**410059 Citrate synthase in Apis mellifera**

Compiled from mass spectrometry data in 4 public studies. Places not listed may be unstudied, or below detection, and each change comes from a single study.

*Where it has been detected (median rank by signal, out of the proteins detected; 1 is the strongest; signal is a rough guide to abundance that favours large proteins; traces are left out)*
- sperm [#10 of 1800 (2 studies, 6 to 13)]
- whole body [#12 of 1700 (1 study)]
- venom [#270 of 450 (1 study)]